## PCNP (PEST proteolytic signal-containing nuclear protein), Gallus gallus

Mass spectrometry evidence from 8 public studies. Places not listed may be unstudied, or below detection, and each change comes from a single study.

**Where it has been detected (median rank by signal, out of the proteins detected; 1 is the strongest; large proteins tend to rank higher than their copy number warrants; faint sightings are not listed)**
- bursa of Fabricius (Gallus gallus with Reticuloendotheliosis virus)  #320 of 5600 (1 study)
- midbrain  #1300 of 5800 (1 study)
- chondrogenic micromass culture  #1500 of 5900 (1 study)
- DT40 cells  #1500 of 5100 (2 studies, 1100 to 1900)
- brain  #1700 of 6300 (1 study)
- liver  #3000 of 5300 (1 study)

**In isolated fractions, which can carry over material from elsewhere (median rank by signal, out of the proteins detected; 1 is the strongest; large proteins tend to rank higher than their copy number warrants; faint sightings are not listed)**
- DT40 cells, chromatin  #1000 of 4200 (1 study)

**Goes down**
- day 15 vs day 1 of chondrogenic culture [chondrogenic micromass cultures from chicken embryonic limb bud chondroprogenitor cells]: 8.2× (n=3)
- day 6 vs day 1 of chondrogenic culture [chondrogenic micromass cultures from chicken embryonic limb bud chondroprogenitor cells]: 13× (n=3)

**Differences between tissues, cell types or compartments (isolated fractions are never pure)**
- migrasomes (collagen) vs cell body [Gallus gallus embryo cells]: 2.1× lower (n=3)
- migrasomes (trypsin) vs cell body [Gallus gallus embryo cells]: 2.7× lower (n=2)